Proteome of FACS-sorted B cells from mouse spleen, collagen type II-binding and non-binding (1 to 312 of 3442)

B cells from mouse spleen were sorted by flow cytometry according to whether they bound collagen type II, a cartilage protein that is also expressed in bone marrow, where B cells develop. The study proposes that B cells selected on such bone-marrow self-antigens become antigen-specific regulatory B cells that expand regulatory T cells and protect against arthritis. This page pools both sorted populations to show what sorted splenic B cells contain.

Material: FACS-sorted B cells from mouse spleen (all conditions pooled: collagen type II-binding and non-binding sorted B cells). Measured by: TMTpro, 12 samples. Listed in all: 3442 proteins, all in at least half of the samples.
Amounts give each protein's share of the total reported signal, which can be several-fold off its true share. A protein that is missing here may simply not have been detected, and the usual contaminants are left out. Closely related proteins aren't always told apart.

Symbol	Protein name	Amount (%)
H3-3a/H3-5	Histone H3.3	7.1
H1-2	Histone H1.2	5.4
H4c1	Histone H4	3.3
Actb	Actin, cytoplasmic 1	2.5
H2bu2/H2bc26	H2B.U histone 2	1.8
Hist1h2bp/H2bc12/H2bc3/…	Histone H2B type 1-P	0.83
Myh9	Myosin-9	0.74
Ncl	Nucleolin	0.73
H1-4	Histone H1.4	0.63
Hspa8	Heat shock cognate 71 kDa protein	0.55
H2ax/H2ac20/Hist2h2aa1	Histone H2AX	0.53
Eef1a1	Elongation factor 1-alpha 1	0.51
Atp5f1a	ATP synthase F(1) complex subunit alpha, mitochondrial	0.48
Hnrnpa2b1	Heterogeneous nuclear ribonucleoproteins A2/B1	0.46
Hspa5	Endoplasmic reticulum chaperone BiP	0.46
Hsp90ab1	Heat shock protein HSP 90-beta	0.44
Lcp1	Plastin-2	0.41
Hmgb1	High mobility group protein B1	0.41
Pfn1	Profilin-1	0.4
Msn	Moesin	0.4
Hnrnpu	Heterogeneous nuclear ribonucleoprotein U	0.4
Lmnb1	Lamin-B1	0.39
Hnrnpd	Heterogeneous nuclear ribonucleoprotein D0	0.38
Tcof1	Treacle protein	0.37
Pdia3	Protein disulfide-isomerase A3	0.37
H1-5	Histone H1.5	0.36
H1-1	Histone H1.1	0.35
Pdia4	Protein disulfide-isomerase A4	0.33
Macroh2a1	Core histone macro-H2A.1	0.32
Sptan1	Spectrin alpha chain, non-erythrocytic 1	0.32
Flna	Filamin-A	0.31
Tuba1b/Tuba1a/Tuba3a	Tubulin alpha-1B chain	0.31
Hnrnpa3	Heterogeneous nuclear ribonucleoprotein A3	0.3
Gapdh	Glyceraldehyde-3-phosphate dehydrogenase	0.29
Hsp90b1	Endoplasmin	0.29
Tln1	Talin-1	0.29
Cltc	Clathrin heavy chain 1	0.29
Eef2	Elongation factor 2	0.28
Got2	Aspartate aminotransferase, mitochondrial	0.28
Rps27a/Uba52/Ubb/…	Ubiquitin-ribosomal protein eS31 fusion protein	0.27
Ddx5	Probable ATP-dependent RNA helicase DDX5	0.26
Tkt	Transketolase	0.25
Hmgb2	High mobility group protein B2	0.25
Hspd1	60 kDa heat shock protein, mitochondrial	0.25
Hnrnpk	Heterogeneous nuclear ribonucleoprotein K	0.24
Matr3	Matrin-3	0.23
Coro1a	Coronin-1A	0.23
Ppia	Peptidyl-prolyl cis-trans isomerase A	0.23
Sptbn1	Spectrin beta chain, non-erythrocytic 1	0.22
Cfl1	Cofilin-1	0.21
Samhd1	Deoxynucleoside triphosphate triphosphohydrolase SAMHD1	0.21
Pyhin1/Ifi214	Pyrin and HIN domain-containing protein 1	0.21
Iqgap1	Ras GTPase-activating-like protein IQGAP1	0.21
Snrnp200	U5 small nuclear ribonucleoprotein 200 kDa helicase	0.2
Parp1	Poly [ADP-ribose] polymerase	0.2
Atp5f1b	ATP synthase F(1) complex catalytic subunit beta, mitochondrial	0.19
Smchd1	Structural maintenance of chromosomes flexible hinge domain-containing protein 1	0.19
Hnrnpm	Heterogeneous nuclear ribonucleoprotein M	0.19
P4hb	Protein disulfide-isomerase	0.19
Numa1	Nuclear mitotic apparatus protein 1	0.18
Phb2	Prohibitin-2	0.18
Pkm	Pyruvate kinase PKM	0.18
Top2b	DNA topoisomerase 2-beta	0.18
Ptprc	Receptor-type tyrosine-protein phosphatase C	0.18
H2-Ab1	H-2 class II histocompatibility antigen, A-Q beta chain	0.18
Lbr	Delta(14)-sterol reductase LBR	0.17
Ywhaz	14-3-3 protein zeta/delta	0.17
Hadha	Trifunctional enzyme subunit alpha, mitochondrial	0.17
Crip1	Cysteine-rich protein 1	0.17
Dkc1	H/ACA ribonucleoprotein complex subunit DKC1	0.17
Cotl1	Coactosin-like protein	0.16
Mdh1	Malate dehydrogenase, cytoplasmic	0.16
Hspa9	Stress-70 protein, mitochondrial	0.16
Trim28	Transcription intermediary factor 1-beta	0.16
Nop56	Nucleolar protein 56	0.16
Smc1a	Structural maintenance of chromosomes protein 1A	0.15
Ranbp2	E3 SUMO-protein ligase RanBP2	0.15
Tufm	Elongation factor Tu, mitochondrial	0.15
Slc25a3	Solute carrier family 25 member 3	0.15
Hnrnpc	Heterogeneous nuclear ribonucleoproteins C1/C2	0.15
Hp1bp3	Heterochromatin protein 1-binding protein 3	0.15
Serpinb1a	Leukocyte elastase inhibitor A	0.15
Sfpq	Splicing factor, proline- and glutamine-rich	0.15
Tubb4b/Tubb4a	Tubulin beta-4B chain	0.15
Hnrnpa1	Heterogeneous nuclear ribonucleoprotein A1	0.15
Mdh2	Malate dehydrogenase, mitochondrial	0.15
Ezr	Ezrin	0.15
Swap70	Switch-associated protein 70	0.15
Rbmx	RNA-binding motif protein, X chromosome	0.15
Snx2	Sorting nexin-2	0.15
Arhgdib	Rho GDP-dissociation inhibitor 2	0.14
Acsf2	Medium-chain acyl-CoA ligase ACSF2, mitochondrial	0.14
Immt	MICOS complex subunit Mic60	0.14
Cap1	Adenylyl cyclase-associated protein 1	0.14
Ptpn6	Tyrosine-protein phosphatase non-receptor type 6	0.14
Smarca5	SWI/SNF-related matrix-associated actin-dependent regulator of chromatin subfamily A member 5	0.14
Npm1	Nucleophosmin	0.14
Vim	Vimentin	0.14
Tpr	Nucleoprotein TPR	0.14
Aldoa	Fructose-bisphosphate aldolase A	0.14
Anxa6	Annexin A6	0.14
Dync1h1	Cytoplasmic dynein 1 heavy chain 1	0.14
Taldo1	Transaldolase	0.14
Uqcrc1	Cytochrome b-c1 complex subunit 1, mitochondrial	0.14
Syk	Tyrosine-protein kinase SYK	0.13
Rpl13	Large ribosomal subunit protein eL13	0.13
Dhx9	ATP-dependent RNA helicase A	0.13
Ran/Rasl2-9	GTP-binding nuclear protein Ran	0.13
Prpf8	Pre-mRNA-processing-splicing factor 8	0.13
Cct8	T-complex protein 1 subunit theta	0.13
Rpn1	Dolichyl-diphosphooligosaccharide--protein glycosyltransferase subunit 1	0.13
Dsp	Desmoplakin	0.13
Rpl12	Large ribosomal subunit protein uL11	0.13
Gdi2	Rab GDP dissociation inhibitor beta	0.13
Lmnb2	Lamin-B2	0.13
Uba1	Ubiquitin-like modifier-activating enzyme 1	0.12
Ppib	Peptidyl-prolyl cis-trans isomerase B	0.12
Aldh2	Aldehyde dehydrogenase, mitochondrial	0.12
Eif2s3x	Eukaryotic translation initiation factor 2 subunit 3, X-linked	0.12
Hnrnpul2	Heterogeneous nuclear ribonucleoprotein U-like protein 2	0.12
Pml	Protein PML	0.12
Hspa4	Heat shock 70 kDa protein 4	0.12
Anxa2	Annexin A2	0.12
Prdx3	Thioredoxin-dependent peroxide reductase, mitochondrial	0.12
Tpm3-rs7	Tropomyosin 3, related sequence 7	0.12
Arpc1b	Actin-related protein 2/3 complex subunit 1B	0.12
Slc25a5	ADP/ATP translocase 2	0.12
Actr3	Actin-related protein 3	0.12
Srsf2	Serine/arginine-rich splicing factor 2	0.11
Hspe1	10 kDa heat shock protein, mitochondrial	0.11
Hnrnpr	Heterogeneous nuclear ribonucleoprotein Q	0.11
Canx	Calnexin	0.11
Cd74	H-2 class II histocompatibility antigen gamma chain	0.11
Anp32a	Acidic leucine-rich nuclear phosphoprotein 32 family member A	0.11
Aco2	Aconitate hydratase, mitochondrial	0.11
Acin1	Apoptotic chromatin condensation inducer in the nucleus	0.11
Prdx1	Peroxiredoxin-1	0.11
Cbx3	Chromobox protein homolog 3	0.11
Ddx21	Nucleolar RNA helicase 2	0.11
Hnrnpl	Heterogeneous nuclear ribonucleoprotein L	0.11
Prpf19	Pre-mRNA-processing factor 19	0.11
Ssb	Lupus La protein homolog	0.11
Actn4	Alpha-actinin-4	0.11
Rbm14	RNA-binding protein 14	0.11
Rpl28	Large ribosomal subunit protein eL28	0.11
Thrap3	Thyroid hormone receptor-associated protein 3	0.11
Mtx2	Metaxin-2	0.11
Tmpo	Lamina-associated polypeptide 2, isoforms beta/delta/epsilon/gamma	0.11
Cct2	T-complex protein 1 subunit beta	0.11
Rps3a	Small ribosomal subunit protein eS1	0.11
Sumo2/Sumo3	Small ubiquitin-related modifier 2	0.11
Mta2	Metastasis-associated protein MTA2	0.11
Cps1	Carbamoyl-phosphate synthase [ammonia], mitochondrial	0.11
Rrbp1	Ribosome-binding protein 1	0.11
Rps8	Small ribosomal subunit protein eS8	0.11
Sdha	Succinate dehydrogenase [ubiquinone] flavoprotein subunit, mitochondrial	0.1
Hsp90aa1	Heat shock protein HSP 90-alpha	0.1
Baz1b	Tyrosine-protein kinase BAZ1B	0.1
Eif4a3	Eukaryotic initiation factor 4A-III	0.1
Hnrnpf	Heterogeneous nuclear ribonucleoprotein F	0.1
Sf3b3	Splicing factor 3B subunit 3	0.1
Dek	Protein DEK	0.1
Rps24	Small ribosomal subunit protein eS24	0.1
Ptbp1	Polypyrimidine tract-binding protein 1	0.1
Elavl1	ELAV-like protein 1	0.1
Rpl3	Large ribosomal subunit protein uL3	0.1
Son	Protein SON	0.098
Cct5	T-complex protein 1 subunit epsilon	0.097
Mybbp1a	Myb-binding protein 1A	0.097
Il16	Pro-interleukin-16	0.096
Calr	Calreticulin	0.096
Stip1	Stress-induced-phosphoprotein 1	0.096
Cct7	T-complex protein 1 subunit eta	0.096
Sf3b1	Splicing factor 3B subunit 1	0.096
Stat1	Signal transducer and activator of transcription 1	0.095
Nono	Non-POU domain-containing octamer-binding protein	0.094
Atp2a3	Sarcoplasmic/endoplasmic reticulum calcium ATPase 3	0.093
Plec	Plectin	0.093
Pgk1	Phosphoglycerate kinase 1	0.093
Lrpprc	Leucine-rich PPR motif-containing protein, mitochondrial	0.093
Vcp	Transitional endoplasmic reticulum ATPase	0.092
Arglu1	Arginine and glutamate-rich protein 1	0.091
Khsrp	Far upstream element-binding protein 2	0.091
Eno1	Alpha-enolase	0.09
Tap1	Antigen peptide transporter 1	0.09
Set	Protein SET	0.089
Smc3	Structural maintenance of chromosomes protein 3	0.087
Rpl23a	Large ribosomal subunit protein uL23	0.087
Hcls1	Hematopoietic lineage cell-specific protein	0.087
Mthfd1l	Monofunctional C1-tetrahydrofolate synthase, mitochondrial	0.086
Atp5pb	ATP synthase peripheral stalk subunit b, mitochondrial	0.086
Capzb	F-actin-capping protein subunit beta	0.086
Hnrnpab	Heterogeneous nuclear ribonucleoprotein A/B	0.085
Rps3	Small ribosomal subunit protein uS3	0.085
Plcg2	1-phosphatidylinositol 4,5-bisphosphate phosphodiesterase gamma-2	0.084
Smarcd2	SWI/SNF-related matrix-associated actin-dependent regulator of chromatin subfamily D member 2	0.084
Cct3	T-complex protein 1 subunit gamma	0.084
Prdx2	Peroxiredoxin-2	0.084
Rps13	Small ribosomal subunit protein uS15	0.083
Sp110	Sp110 nuclear body protein	0.082
Hnrnph1	Heterogeneous nuclear ribonucleoprotein H	0.082
Smu1	WD40 repeat-containing protein SMU1	0.082
Vdac2	Non-selective voltage-gated ion channel VDAC2	0.082
Wdr1	WD repeat-containing protein 1	0.082
Cox4i1	Cytochrome c oxidase subunit 4 isoform 1, mitochondrial	0.081
Ubtf	Nucleolar transcription factor 1	0.081
Ephx1	Epoxide hydrolase 1	0.081
Uqcrc2	Cytochrome b-c1 complex subunit 2, mitochondrial	0.08
Myl12b/Myl9	Myosin regulatory light chain 12B	0.08
Nme2	Nucleoside diphosphate kinase B	0.08
Hcfc1	Host cell factor 1	0.079
Dnm2	Dynamin-2	0.079
Gsn	Gelsolin	0.079
Dpp4	Dipeptidyl peptidase 4	0.079
Hmgn2	Non-histone chromosomal protein HMG-17	0.079
Itpr3	Inositol 1,4,5-trisphosphate-gated calcium channel ITPR3	0.078
Rps2	Small ribosomal subunit protein uS5	0.078
Vrk1	Serine/threonine-protein kinase VRK1	0.078
Eftud2	116 kDa U5 small nuclear ribonucleoprotein component	0.078
Inpp5d	Phosphatidylinositol 3,4,5-trisphosphate 5-phosphatase 1	0.078
Myl6	Myosin light polypeptide 6	0.077
Ddx17	Probable ATP-dependent RNA helicase DDX17	0.077
Srsf4	Serine/arginine-rich splicing factor 4	0.077
Rps23	Small ribosomal subunit protein uS12	0.076
Rps16	Small ribosomal subunit protein uS9	0.076
Capg	Macrophage-capping protein	0.076
Lsp1	Lymphocyte-specific protein 1	0.075
Hmga1	High mobility group protein HMG-I/HMG-Y	0.075
Rpl6	Large ribosomal subunit protein eL6	0.074
Pdia6	Protein disulfide-isomerase A6	0.073
Ndufs1	NADH-ubiquinone oxidoreductase 75 kDa subunit, mitochondrial	0.073
Snx5	Sorting nexin-5	0.072
Ndufa4	Cytochrome c oxidase subunit NDUFA4	0.072
Atp5po	ATP synthase peripheral stalk subunit OSCP, mitochondrial	0.072
Ccar2	Cell cycle and apoptosis regulator protein 2	0.072
Tardbp	TAR DNA-binding protein 43	0.071
Top1	DNA topoisomerase 1	0.071
Nsfl1c	NSFL1 cofactor p47	0.071
Tcp1	T-complex protein 1 subunit alpha	0.07
Phb1	Prohibitin 1	0.07
Sp100	Nuclear autoantigen Sp-100	0.07
Sod2	Superoxide dismutase [Mn], mitochondrial	0.07
Rps9	Small ribosomal subunit protein uS4	0.07
Hyou1	Hypoxia up-regulated protein 1	0.07
Psip1	PC4 and SFRS1-interacting protein	0.07
Glud1	Glutamate dehydrogenase 1, mitochondrial	0.07
Spcs3	Signal peptidase complex subunit 3	0.069
Uggt1	UDP-glucose:glycoprotein glucosyltransferase 1	0.069
Ddx46	Probable ATP-dependent RNA helicase DDX46	0.069
Ldha	L-lactate dehydrogenase A chain	0.069
Bclaf1	Bcl-2-associated transcription factor 1	0.069
Ogdh	2-oxoglutarate dehydrogenase complex component E1	0.069
Tsn	Translin	0.069
Psma6	Proteasome subunit alpha type-6	0.068
Nsf	Vesicle-fusing ATPase	0.068
Mecp2	Methyl-CpG-binding protein 2	0.068
Rps4x	Small ribosomal subunit protein eS4	0.068
Slc25a12	Electrogenic aspartate/glutamate antiporter SLC25A12, mitochondrial	0.068
Eml4	Echinoderm microtubule-associated protein-like 4	0.068
Fubp1	Far upstream element-binding protein 1	0.067
Sub1	Activated RNA polymerase II transcriptional coactivator p15	0.066
Gpi	Glucose-6-phosphate isomerase	0.066
Lta4h	Leukotriene A-4 hydrolase	0.066
Cct4	T-complex protein 1 subunit delta	0.066
Septin9	Septin-9	0.066
Esyt1	Extended synaptotagmin-1	0.065
Supt16h	FACT complex subunit SPT16	0.065
Rps7	Small ribosomal subunit protein eS7	0.065
Srrt	Serrate RNA effector molecule homolog	0.065
Supt5h	Transcription elongation factor SPT5	0.065
Cct6a	T-complex protein 1 subunit zeta	0.065
Gpd1l	Glycerol-3-phosphate dehydrogenase 1-like protein	0.065
Arpc4	Actin-related protein 2/3 complex subunit 4	0.065
Lasp1	LIM and SH3 domain protein 1	0.065
H2-D1	H-2 class I histocompatibility antigen, D-B alpha chain	0.065
Chd4	Chromodomain-helicase-DNA-binding protein 4	0.065
Arpc2	Actin-related protein 2/3 complex subunit 2	0.065
Alyref	THO complex subunit 4	0.064
U2af2	Splicing factor U2AF 65 kDa subunit	0.064
Dock8	Dedicator of cytokinesis protein 8	0.064
Snrnp35	U11/U12 small nuclear ribonucleoprotein 35 kDa protein	0.063
Hdgf	Hepatoma-derived growth factor	0.063
Ddb1	DNA damage-binding protein 1	0.063
Srsf6	Serine/arginine-rich splicing factor 6	0.063
Rpl7	Large ribosomal subunit protein uL30	0.063
Fus	RNA-binding protein FUS	0.063
Polr2a	DNA-directed RNA polymerase II subunit RPB1	0.063
Eprs1	Bifunctional glutamate/proline--tRNA ligase	0.063
Prpf6	Pre-mRNA-processing factor 6	0.062
Gimap4	GTPase IMAP family member 4	0.062
Capn1	Calpain-1 catalytic subunit	0.062
Rpl5	Large ribosomal subunit protein uL18	0.062
Idh3a	Isocitrate dehydrogenase [NAD] subunit alpha, mitochondrial	0.062
Eef1g	Elongation factor 1-gamma	0.061
Rpl4	Large ribosomal subunit protein uL4	0.061
U2af1	Splicing factor U2AF 35 kDa subunit	0.06
Sh3bgrl3	SH3 domain-binding glutamic acid-rich-like protein 3	0.06
Rps17	Small ribosomal subunit protein eS17	0.06
Pcbp1	Poly(rC)-binding protein 1	0.06
Vdac1	Non-selective voltage-gated ion channel VDAC1	0.06
Eci1	Enoyl-CoA delta isomerase 1, mitochondrial	0.059
Eif3c	Eukaryotic translation initiation factor 3 subunit C	0.059
Hsd17b12	Very-long-chain 3-oxoacyl-CoA reductase	0.059
Eif4a2	Eukaryotic initiation factor 4A-II	0.059
Eef1b	Elongation factor 1-beta	0.059
Prpf40a	Pre-mRNA-processing factor 40 homolog A	0.058
Rpl11	Large ribosomal subunit protein uL5	0.058
Api5	Apoptosis inhibitor 5	0.058
Exosc10	Exosome complex component 10	0.058
Ruvbl2	RuvB-like 2	0.058
Calm3/Calm2/Calm1/…	Calmodulin-3	0.058
H2-Aa	H-2 class II histocompatibility antigen, A-Q alpha chain	0.058

Histones dominate the top of the list, as expected for small lymphocytes whose cell volume is taken up mostly by the nucleus. Leukocyte cytoskeletal proteins such as plastin-2 (Lcp1), coronin-1A and moesin rank high. So do the ER chaperones BiP, endoplasmin and protein disulfide-isomerases A3 and A4, which belong to the machinery that folds immunoglobulins.